Title: Rattus norvegicus Wdr36 – WD repeat domain 36

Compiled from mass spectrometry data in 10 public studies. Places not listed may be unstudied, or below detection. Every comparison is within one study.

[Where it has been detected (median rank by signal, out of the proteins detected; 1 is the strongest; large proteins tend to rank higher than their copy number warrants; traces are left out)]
heart primordium — rank 870 of 7200 (1 study)
primitive heart tube — rank 1200 of 7100 (1 study)
astrocytes — rank 1700 of 3700 (1 study)
RCS cells — rank 1900 of 3400 (1 study)
R28 cells — rank 2200 of 4200 (1 study)
INS-1E cells — rank 4000 of 10000 (1 study)
NR8383 cells — rank 3100 of 6000 (1 study)
prostate — rank 2500 of 3900 (1 study)
INS-1 cells — rank 3500 of 5000 (1 study)
bone marrow mesenchymal stromal cells — rank 4300 of 7300 (1 study)

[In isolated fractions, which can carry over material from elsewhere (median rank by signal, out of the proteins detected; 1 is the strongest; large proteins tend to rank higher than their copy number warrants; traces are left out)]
INS-1E cells, nucleus — rank 1300 of 9300 (1 study)

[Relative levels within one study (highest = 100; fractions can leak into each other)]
fractions of INS-1E cells: nucleus 100, membranes 18, whole 15, cytoplasm 6

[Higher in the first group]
colonic epithelial cells isolated from male Wistar Munich rats; bile acid diet (1% w/w, 10 days) vs control diet: 1.4-fold (n=5)

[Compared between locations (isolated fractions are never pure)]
Rattus norvegicus INS-1E cells; cytoplasm vs total lysate: 3.3-fold lower (n=3)
Rattus norvegicus INS-1E cells; nucleus vs total lysate: 6.2-fold higher (n=3)